**PIP2-1 – Probable aquaporin PIP2-1 in Oryza sativa**

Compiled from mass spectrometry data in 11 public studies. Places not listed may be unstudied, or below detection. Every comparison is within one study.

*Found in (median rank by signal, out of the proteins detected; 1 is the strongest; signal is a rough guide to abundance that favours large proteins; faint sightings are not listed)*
• seed  rank 49 of 6000 (1 study)
• shoot  rank 160 of 4300 (1 study)
• shoot (Oryza sativa with Rhizoctonia solani)  rank 170 of 4300 (1 study)
• leaf (Oryza sativa with Magnaporthe oryzae)  rank 300 of 2300 (1 study)
• leaf  rank 790 of 6800 (6 studies, 130 to 2600)
• seedling  rank 720 of 4200 (1 study)
• anther  rank 740 of 1700 (1 study)

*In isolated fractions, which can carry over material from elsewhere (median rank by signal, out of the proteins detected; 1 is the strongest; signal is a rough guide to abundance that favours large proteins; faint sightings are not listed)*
• leaf sheath, plasma membrane  rank 1 of 1900 (1 study)
• etiolated seedling, plasma membrane  rank 1 of 1500 (1 study)
• leaf, plasma membrane  rank 2 of 2000 (1 study)
• shoot, extracellular vesicles  rank 17 of 3900 (1 study)
• shoot, extracellular vesicles (Oryza sativa with Rhizoctonia solani)  rank 27 of 3300 (1 study)
• mature grain, starch granules  rank 210 of 1200 (1 study)

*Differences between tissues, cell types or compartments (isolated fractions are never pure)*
• Oryza sativa; seed vs leaf: 4.3× higher (n=3)